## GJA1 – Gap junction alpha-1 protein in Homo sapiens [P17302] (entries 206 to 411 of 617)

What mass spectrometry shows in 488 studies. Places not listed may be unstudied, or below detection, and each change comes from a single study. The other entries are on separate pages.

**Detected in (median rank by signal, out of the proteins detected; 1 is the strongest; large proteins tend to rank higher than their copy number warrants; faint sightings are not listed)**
  A549-ACE2 cells: no. 3200 of 5700 (1 study)
  iPSC-derived midbrain progenitor cells: no. 3400 of 6700 (1 study)
  neural stem cells: no. 3900 of 8400 (2 studies, 3100 to 4600)
  fibroblasts (Homo sapiens with Human betaherpesvirus 5): no. 3500 of 6900 (1 study)
  SUM159PT cells: no. 3400 of 6400 (2 studies, 3200 to 3700)
  articular chondrocytes: no. 3700 of 7200 (1 study)
  midbrain organoids: no. 3400 of 6300 (1 study)
  Huh7 cells (Homo sapiens with MERS coronavirus): no. 3600 of 6900 (1 study)
  RPE1 cells: no. 3100 of 5100 (2 studies)
  HFF-1 cells (Homo sapiens with Human betaherpesvirus 5): no. 3100 of 5100 (1 study)
  testis: no. 3300 of 5700 (1 study)
  1BR3-hTERT cells: no. 3800 of 7400 (1 study)
  RD cells: no. 3900 of 7700 (2 studies, 3000 to 4700)
  pericytes: no. 3600 of 6500 (1 study)
  dental pulp stem cells: no. 3000 of 4400 (1 study)
  skin tumor: no. 3600 of 6500 (1 study)
  DKFZ-BT66 cells: no. 3400 of 5700 (1 study)
  ovarian tumor: no. 4300 of 8900 (1 study)
  iPSC-derived neurons: no. 3700 of 6600 (3 studies, 1200 to 4100)
  pancreatic duct-like organoids: no. 3300 of 5200 (2 studies, 2500 to 4200)
  LPS141 cells: no. 3800 of 6600 (1 study)
  U2OS cells: no. 4400 of 8700 (1 study)
  urinary bladder: no. 3200 of 4600 (1 study)
  Hs 578T cells: no. 3600 of 5800 (1 study)
  hippocampal graft (Homo sapiens with Mus musculus): no. 4200 of 7600 (1 study)
  MDA-MB-231 cells: no. 3700 of 6100 (2 studies, 2800 to 4600)
  pericytes (Homo sapiens with Severe acute respiratory syndrome coronavirus 2): no. 3900 of 6500 (1 study)
  pericytes (Homo sapiens with Human immunodeficiency virus 1 with Severe acute respiratory syndrome coronavirus 2): no. 3900 of 6500 (1 study)
  NCI-H2030 cells: no. 3400 of 5000 (1 study)
  placenta barrier model: no. 4100 of 7000 (1 study)
  T-REx-293 cells: no. 4600 of 8900 (1 study)
  NCI-H1975 cells: no. 4300 of 7900 (1 study)
  N/TERT-1 keratinocytes: no. 4100 of 6900 (1 study)
  A549-hACE2 cells (Homo sapiens with Severe acute respiratory syndrome coronavirus 2): no. 4100 of 6700 (1 study)
  SH-SY5Y cells: no. 4600 of 8400 (1 study)
  22Rv1 cells: no. 3600 of 5200 (1 study)
  choroid plexus organoids: no. 4000 of 6300 (1 study)
  bronchial epithelial cells (Homo sapiens with Severe acute respiratory syndrome-related coronavirus): no. 3800 of 5400 (1 study)
  HEK293T cells: no. 4100 of 6300 (6 studies, 1700 to 5700)
  SK-N-BE(2) cells: no. 4000 of 6000 (1 study)
  A549-hACE2 cells: no. 4300 of 6700 (1 study)
  NB4 cells: no. 4000 of 6000 (1 study)
  HFFF-TERT fibroblasts (Homo sapiens with human cytomegalovirus): no. 4500 of 7300 (1 study)
  AC16 cells: no. 4200 of 6500 (2 studies)
  differentiated neural progenitor cells: no. 4100 of 5900 (1 study)
  renal proximal tubular epithelial cells: no. 4200 of 6400 (1 study)
  A549 cells: no. 4700 of 7700 (8 studies, middle half 4200 to 5100)
  colorectal tumor: no. 5300 of 10000 (1 study)
  Calu-3 cells: no. 4700 of 7400 (2 studies, 4100 to 5300)
  BJ-5ta cells: no. 4300 of 6400 (1 study)
  HEK293 cells: no. 4800 of 7700 (11 studies, middle half 3800 to 5000)
  renal proximal tubular epithelial cells (Homo sapiens with BK polyomavirus): no. 4400 of 6400 (1 study)
  kidney tubular epithelial cells: no. 5400 of 9200 (1 study)
  GSC456 glioblastoma stem cells: no. 4700 of 7000 (1 study)
  LS180 cells: no. 5900 of 11000 (1 study)
  Caco-2 cells (Homo sapiens with Severe acute respiratory syndrome coronavirus 2): no. 4900 of 7400 (1 study)
  Calu-3 cells (Homo sapiens with Severe acute respiratory syndrome coronavirus 2): no. 5000 of 7500 (2 studies, 4600 to 5300)
  Caco-2 cells: no. 4900 of 7400 (1 study)
  Flp-In 293 cells: no. 5100 of 7700 (1 study)
  A549 cells (Homo sapiens with Influenza A virus): no. 5600 of 8800 (2 studies, 5100 to 6000)
  D283 Med cells: no. 6100 of 9600 (1 study)
  MDA-MB-468 cells: no. 7100 of 11000 (1 study)

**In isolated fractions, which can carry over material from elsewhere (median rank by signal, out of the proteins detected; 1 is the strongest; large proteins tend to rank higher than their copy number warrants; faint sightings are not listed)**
  ARPE-19 cells, extracellular vesicles: no. 37 of 1700 (1 study)
  cerebral cortex, sarkosyl-insoluble fraction: no. 85 of 1800 (1 study)
  hippocampus, extracellular vesicles: no. 61 of 870 (1 study)
  brain white matter, myelin: no. 140 of 4600 (1 study)
  spinal cord, synaptoneurosomes: no. 170 of 5500 (1 study)
  prefrontal cortex, extracellular vesicles: no. 93 of 820 (1 study)
  cardiac progenitor cells, extracellular vesicles: no. 120 of 1100 (2 studies, 74 to 180)
  MCF10A cells, extracellular vesicles: no. 120 of 1000 (1 study)
  HIPEC cells, extracellular vesicles: no. 190 of 2200 (1 study)
  placental mesenchymal stromal cells, extracellular vesicles: no. 120 of 880 (1 study)
  MRC-5 cells, membranes: no. 230 of 2800 (1 study)
  A549 cells, early endosomes (Homo sapiens with Influenza A virus): no. 380 of 7400 (1 study)
  myoblasts, membranes: no. 260 of 3000 (1 study)
  induced pluripotent stem cells, mitochondria-enriched membranes: no. 320 of 3300 (1 study)
  HEK293T cells, extracellular vesicles: no. 280 of 2300 (4 studies, 220 to 380)
  HEK293T cells, lysosomes: no. 320 of 2600 (1 study)
  A549 cells, late endosomes (Homo sapiens with Influenza A virus): no. 530 of 7200 (1 study)
  trophectoderm stem cells, extracellular vesicles: no. 300 of 2300 (1 study)
  PC-3 cells, extracellular vesicles: no. 180 of 670 (1 study)
  ARPE-19 cells, early endosomes: no. 360 of 2600 (1 study)
  middle frontal gyrus, membranes: no. 290 of 1700 (1 study)
  caudate nucleus, extracellular vesicles: no. 210 of 840 (1 study)
  HIPEC cells, extracellular vesicles (Homo sapiens with Human betaherpesvirus 5): no. 360 of 2300 (1 study)
  HUVEC, extracellular matrix deposit: no. 330 of 1700 (1 study)
  angular gyrus, sarkosyl-insoluble fraction: no. 700 of 7500 (1 study)
  substantia nigra, synaptosomes: no. 270 of 1100 (1 study)
  prefrontal cortex, large extracellular vesicles: no. 280 of 1100 (1 study)
  dermal fibroblasts, extracellular matrix: no. 330 of 1400 (1 study)
  lung adenocarcinoma cell lines, membranes: no. 430 of 2200 (1 study)
  substantia nigra pars compacta, neuromelanin granules: no. 340 of 1200 (1 study)
  retinal pigment epithelium, mitochondria-enriched fraction: no. 650 of 4100 (1 study)
  skin, amyloid fibril extract: no. 450 of 1900 (1 study)
  vascular smooth muscle cells, extracellular vesicles: no. 670 of 3900 (1 study)
  aorta, anion exchange late peak: no. 440 of 1700 (1 study)
  trophectoderm stem cells, nanovesicles: no. 510 of 2100 (1 study)
  iPSC-derived astrocytes, extracellular vesicles: no. 670 of 3600 (1 study)
  NCCIT cells, membranes: no. 690 of 3400 (1 study)
  foreskin fibroblasts, nucleus: no. 800 of 4500 (1 study)
  iPSC-derived cardiac fibroblast matrix, decellularized extracellular matrix: no. 900 of 5700 (1 study)
  hippocampus, RIPA buffer extract: no. 780 of 4200 (1 study)
  ARPE-19 cells, late endosomes: no. 610 of 2400 (1 study)
  brain, sarkosyl-insoluble fraction: no. 640 of 2500 (1 study)
  white matter, extracellular vesicles: no. 750 of 3500 (1 study)
  NLF cells, plasma membrane: no. 940 of 4300 (1 study)
  iPSC-derived astrocytes, extracellular vesicles (Homo sapiens with JC polyomavirus): no. 860 of 3600 (1 study)
  angular gyrus, Sarkosyl-soluble fraction: no. 910 of 4000 (1 study)
  hippocampus, lysis buffer extract: no. 1000 of 4300 (1 study)
  RPE1 cells, chromatin: no. 1100 of 4600 (1 study)
  amniotic fluid, extracellular vesicles: no. 1000 of 3400 (3 studies, 480 to 1300)
  LAPC-4 cells, extracellular vesicles: no. 1300 of 5600 (1 study)
  cerebral cortex, synaptoneurosomes: no. 1300 of 5400 (1 study)
  engineered vascular tissue, soluble extract: no. 1600 of 8100 (1 study)
  IMR-90 cells, insoluble fraction: no. 1800 of 7300 (1 study)
  engineered vascular tissue, ECM-enriched extract (guanidine): no. 1900 of 7800 (1 study)

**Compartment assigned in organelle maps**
  plasma membrane: HEK293 cells, SGBS adipocytes
  endoplasmic reticulum: A549 cells

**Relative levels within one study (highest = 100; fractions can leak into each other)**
  thyroid cancer cells 100, central nervous system cancer cell lines 80, pleura cancer cell lines 72, bone cancer cell lines 55, down to skin cancer cell lines 7
  BT-549 cells 100, HCC1187 cells 8, HCC1569 cells 7, SK-BR-3 cells 5, down to LCC2 cells 4
  BT-549 cells 100, HCC1937 cells 7, MDA-MB-231 cells 7, MDA-MB-453 cells 7, down to MDA-MB-468 cells 5
  hepatic stellate cells 100, liver sinusoidal endothelial cells 24
  induced pluripotent stem cells 100, embryoid bodies 90, foreskin fibroblasts 45
  induced pluripotent stem cells 100, HT-29 cells 11, RKO cells 7
  embryonic stem cells 100, embryoid bodies 49, foreskin fibroblasts 48
  Kasumi-2 cells 100, RCH-ACV cells 65, 697 cells 54, ALL-PO cells 17, down to PF-382 cells 8
  KYSE-270 cells 100, SU.86.86 cells 68
  fractions of trophectoderm stem cells: extracellular vesicles 100, nanovesicles 50, whole 11
  Huh7 cells 100, PH5CH hepatocytes 53, HLE cells 43, HLF cells 42, down to SNU-387 cells 4
  LPS141 cells 100, NCI-H1975 cells 87, SK-MEL-147 cells 30, NCI-H2030 cells 17
  Huh7 cells 100, PH5CH cells 52, HLE cells 42, HLF cells 42, down to SNU-387 cells 3
  GIN8 cells 100, astrocytes 87, GIN28 cells 63, GIN31 cells 28
  GIN8 cells membranes 100, GIN28 cells membranes 84, astrocytes membranes 75, GIN31 cells membranes 20
  A2780 cells 100, JHOC-5 cells 4
  BT-549 cells 100, MCF10A cells 2, MDA-MB-231 cells 1
  fractions of HEK293T cells: REEP5-positive ER membrane vesicles 100, microsomes 43, whole 18
  fractions of MDA-MB-231 cells: large extracellular vesicles 100, motile vesicles 83, small extracellular vesicles 25, blebbisomes 6

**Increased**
  6 Gy irradiation (48 h) vs untreated, in PBRM1 knockout cells [human 1BR3-hTERT immortalized fibroblasts]: 1.5x (n=2)
  ITM2B knockdown vs control [migrasomes purified from human 786-O renal carcinoma cells]: 2x (n=3)
  thalidomide-degrader-resistant vs parental [human A1847 ovarian cancer cells]: quantified only in Thal-resistant (n=4)
  osteogenic induction for 14 days vs growth medium (day 0), mock control cells [human ASC/TERT1 adipose-derived mesenchymal stem cells carrying an empty vector]: 2.4x (n=3)
  BT-549 triple-negative breast cancer cells vs non-tumorigenic MCF-10A cells [human BT-549 breast cancer cells vs human MCF-10A breast epithelial cells]: 47x (n=9)
  1% O2 vs 20% O2 for 7 days [primary human coronary artery endothelial cells cultured for 7 days]: 6x (n=5)
  omipalisib vs DMSO [CT5-3hTERT cancer-associated fibroblast spheroids]: 1.9x (n=3)
  p62 knockdown vs control shRNA [cultured human cancer cells carrying mutant p53 R273H]: 1.9x (n=2)
  p53 and p62 double knockdown vs control shRNA [cultured human cancer cells carrying mutant p53 R273H]: 2.1x (n=2)
  Torin plus ATR inhibitor vs Torin alone [cultured human cells (FamC set)]: 1.7x (n=4)
  Torin plus ATR inhibitor vs Torin alone [cultured human cells (FamB set)]: 1.6x (n=4)
  LIN28B siRNA vs non-targeting control siRNA [human Daoy medulloblastoma cells]: 2.1x (n=3)
  120 days of differentiation vs undifferentiated stem cells [human neocortex-derived neuroepithelial stem cell cultures]: 3.5x (n=2)
  Alzheimer's disease (Braak 4-6) vs non-demented controls (Braak 0-3) [frontal cortex tissue homogenates from human donors]: 2.3x (n=30)
  cerebral amyloid angiopathy vs non-demented controls (Braak 0-3) [frontal cortex tissue homogenates from human donors]: 2x (n=5)
  C9ORF72 frontotemporal dementia vs control [synaptosomes from postmortem human frontal cortex]: 1.9x (n=10)
  MG132 vs DMSO in complete medium [human HEK293T cells]: 1.6x (n=4)
  LYSET knockout vs wild type [lysosomes purified from human HEK293T cells]: 4.2x (n=3)
  PNPLA3-I148M vs wild-type PNPLA3 [human Hep3B hepatoma cells with endogenous PNPLA3 (HiBiT-tagged)]: 2.1x (n=8)
  PNPLA3-I148M vs wild-type PNPLA3, both treated with oleic acid for 16 h [human Hep3B hepatoma cells with endogenous PNPLA3 (HiBiT-tagged)]: 1.6x (n=8)
  HNF4A DNA-binding domain deletion vs wild type, at day 9 [hepatic progenitor cells (day 9 of differentiation) derived from human embryonic stem cells]: 1.9x (n=4)
  MG132 (from 2 h after infection) vs no MG132, in vaccinia virus infection at 12 h [human HFFF-TERT fibroblasts]: 1.7x (n=3)
  Torin2 (24 h) vs DMSO [human HMC3 microglial cells]: 1.8x (n=3)
  1 mM FAC vs untreated [human Huh7 hepatoma cells]: 1.7x (n=4)
  10 mM FAC vs untreated [human Huh7 hepatoma cells]: 2.5x (n=4)
  1 mM FAC with copper vs untreated [human Huh7 hepatoma cells]: 2x (n=4)
  10 mM FAC with copper vs untreated [human Huh7 hepatoma cells]: 2.2x (n=4)
  passage 0 vs day 17 of differentiation [human induced pluripotent stem cells differentiated into keratinocytes in culture]: 5.9x (n=5)
  day 4 of differentiation vs day 0 iPSCs [human Ff-I01 iPSCs differentiated into hepatocyte-like cells in 2D culture]: 8.1x (n=2)
  day 7 of differentiation vs day 0 iPSCs [human Ff-I01 iPSCs differentiated into hepatocyte-like cells in 2D culture]: 6x (n=3)
  day 9 of differentiation vs day 0 iPSCs [human Ff-I01 iPSCs differentiated into hepatocyte-like cells in 2D culture]: 7.3x (n=3)
  day 11 of differentiation vs day 0 iPSCs [human Ff-I01 iPSCs differentiated into hepatocyte-like cells in 2D culture]: 3.9x (n=3)
  day 13 of differentiation vs day 0 iPSCs [human Ff-I01 iPSCs differentiated into hepatocyte-like cells in 2D culture]: 1.5x (n=3)
  50 µM forskolin (24 h) vs ethanol solvent control [human KGN granulosa tumor cells]: 1.8x (n=3)
  TGF-β for 48 h (samples labelled tgfb_1ug) vs untreated [primary human kidney proximal tubular epithelial cells (hTECs) expanded in culture]: 1.3x (n=3)
  squamous cell carcinoma vs adenocarcinoma [early-stage non-small cell lung cancer tumours]: 2.3x (n=32)
  A-83-01 vs no inhibitor, both with TGFb [human LX2 hepatic stellate cells]: 2.2x (n=3)
  DNMT3L knockout vs wild type [chromatin-enriched fraction of human H9 naive pluripotent stem cells]: 1.5x (n=3)
  RMC-7977 (168 h) vs DMSO [human PANC-1 pancreatic cancer cells]: 1.9x (n=3)
  aged vs young, no neurological disease [prefrontal cortex grey matter (Brodmann area 9) of adult men]: 1.8x (n=12)
  day 3 vs day 0 of neuronal induction, 3D culture [human ReNcell neural stem cells differentiated into neurons]: 1.5x (n=2)
  day 8 vs day 0 of neuronal induction, 3D culture [human ReNcell neural stem cells differentiated into neurons]: 2.1x (n=2)
  day 18 vs day 0 of neuronal induction, 3D culture [human ReNcell neural stem cells differentiated into neurons]: 2.4x (n=2)
  10 µM TBBPA vs DMSO (8 days) [in vitro differentiated human SGBS adipocytes]: 2.2x (n=4)
  doxycycline-induced EWSR1-FLI1 knockdown vs untreated [human TC-32 Ewing sarcoma cells with doxycycline-inducible EWSR1-FLI1 shRNA]: 1.7x (n=3)
  semantic dementia vs non-demented controls [laser-microdissected grey matter of temporal cortex from human post-mortem brain]: 2.4x (n=22)
  early-onset Alzheimer's disease vs age-matched cognitively unimpaired younger controls [post-mortem middle temporal lobe grey matter from human donors]: 1.8x (n=11)
  oscillatory shear stress vs static [human umbilical vein endothelial cells (HUVEC) cultured under flow or static conditions]: 1.5x (n=4)
  MS chronic inactive lesion vs control white matter [laser-microdissected formalin-fixed post-mortem human brain tissue]: 7.4x (n=3)

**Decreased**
  LPS (24 h) vs untreated [differentiated polarized monolayers of human ARPE-19 cells]: 1.4x (n=3)
  SARS-CoV-2 infection vs mock [primary human brain astrocytes cultured from healthy cortical tissue]: 1.9x (n=3)
  HIV-1 and SARS-CoV-2 co-infection vs mock [primary human brain astrocytes cultured from healthy cortical tissue]: 1.9x (n=3)
  24 h after induction vs uninduced, both DMSO vehicle [chromatin fraction of human BLaER1 cells]: 4.2x (n=3)
  CHIR99021 plus IFN-gamma vs untreated [concentrated conditioned medium of human bone marrow-derived multipotent stromal cells cultured in serum-free medium]: 1.7x (n=4)
  prototypic OROV BeAn infection vs mock [brain organoids derived from human induced pluripotent stem cells]: 1.8x (n=3)
  SARS-CoV infection vs mock, both vehicle-treated [primary normal human bronchial epithelial cells (NHBE) grown in culture]: 2.6x (n=6)
  SARS-CoV-2 infection vs mock, both vehicle-treated [primary normal human bronchial epithelial cells (NHBE) grown in culture]: 4.3x (n=6)
  SARS-CoV-2 infection (24 h) vs mock [human Calu-3 cells]: 1.4x (n=3)
  alpha variant SARS-CoV-2 (7 days) vs not infected [human Calu-3 lung adenocarcinoma cells]: 1.4x (n=3)
  day 25 vs day 0 of differentiation [human cerebral organoids derived from stem cells]: 3.2x (n=4)
  day 43 vs day 0 of differentiation [human cerebral organoids derived from stem cells]: 5.4x (n=4)
  day 70 vs day 0 of differentiation [human cerebral organoids derived from stem cells]: 6.2x (n=4)
  day 120 vs day 0 of differentiation [human cerebral organoids derived from stem cells]: 5.5x (n=4)
  doxycycline-induced anti-PRSS35 shRNA vs anti-PRSS35 shRNA without doxycycline (DMSO) [extracellular matrix purified from cultured human dermal fibroblasts with inducible shRNA, treated with sorbitol]: 2.2x (n=3)
  14 days of differentiation (PBS) vs undifferentiated [human neural stem cells differentiated in culture for 14 days vs human neural stem cells in culture]: 2.9x (n=3)
  rosiglitazone vs solvent control [adipocytes differentiated in culture from stromal vascular fraction cells of human subcutaneous adipose tissue]: 2x (n=7)
  embryoid body differentiation vs undifferentiated stem cells [embryoid bodies differentiated from human HS980 embryonic stem cells vs human HS980 embryonic stem cells]: 2x (n=3)
  toxic epidermal necrolysis vs healthy skin [pan-cytokeratin-positive keratinocytes laser-microdissected from FFPE skin biopsies of people]: 1.7x (n=5)
  gefitinib-resistant HCC827/GR vs parental HCC827 [human HCC827 lung adenocarcinoma cells]: quantified only in HCC827 parental (n=3)